**Trp53rka (non-specific serine/threonine protein kinase), Mus musculus**

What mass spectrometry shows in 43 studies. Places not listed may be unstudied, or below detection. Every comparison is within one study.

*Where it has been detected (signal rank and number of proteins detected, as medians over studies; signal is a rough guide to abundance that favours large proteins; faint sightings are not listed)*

blood myeloid cells	rank 1900 of 6000 (1 study)
spinal cord stem cell cultures	rank 2600 of 7700 (1 study)
neural progenitor cells	rank 2600 of 6300 (1 study)
B cells	rank 1900 of 3400 (1 study)
hematopoietic progenitor cells	rank 3000 of 6600 (1 study)
C2C12 cells	rank 3100 of 7200 (1 study)
pancreas	rank 3400 of 7900 (1 study)
large intestine	rank 3400 of 7300 (1 study)
Hoxb8 progenitor cells	rank 2800 of 4800 (1 study)
forebrain	rank 3600 of 7600 (1 study)
spleen	rank 3800 of 8300 (3 studies, 3500 to 5100)
retina	rank 3200 of 5800 (1 study)
pancreatic islets	rank 3700 of 7200 (2 studies, 3200 to 4200)
IMG microglial cells	rank 4000 of 8100 (1 study)
lung	rank 3600 of 6600 (2 studies, 3000 to 4200)
brain	rank 3900 of 7400 (3 studies, 3600 to 4400)
Ba/F3 cells	rank 3400 of 5700 (1 study)
embryonic stem cells	rank 3900 of 7200 (1 study)
Th17 cells	rank 3700 of 6000 (1 study)
embryonic cerebral cortex	rank 3500 of 5300 (1 study)
bone marrow	rank 4200 of 7600 (2 studies, 3800 to 4600)
cortical neurons	rank 4000 of 6900 (1 study)
CD4+ T cells	rank 3500 of 5300 (2 studies, 3200 to 3800)
gonadal adipose tissue	rank 4000 of 6400 (1 study)
brain endothelial cells	rank 4300 of 7200 (1 study)
stomach	rank 4400 of 7400 (2 studies, 4000 to 4900)
liver	rank 4000 of 6000 (7 studies, 2300 to 6000)
lymph node T cells	rank 4400 of 7000 (1 study)
embryonic fibroblasts	rank 4700 of 7900 (2 studies, 4600 to 4800)
subcutaneous white adipose tissue	rank 4100 of 6100 (1 study)
ML-1 cells	rank 4400 of 7000 (1 study)
testis	rank 4500 of 7200 (1 study)
MIN6 cells	rank 5100 of 8300 (1 study)
gonadal white adipocytes	rank 4900 of 7600 (1 study)
thalamus	rank 5400 of 8800 (1 study)
kidney	rank 5200 of 8200 (2 studies, 4100 to 6300)
pluripotent stem cells	rank 4900 of 7000 (1 study)
blood progenitor cells	rank 5300 of 8300 (1 study)

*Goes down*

CD8+ T cells from wild-type mice; CD3/CD28 stimulation for 48 h vs not stimulated, Foxk1 knockout: 1.7-fold (n=4)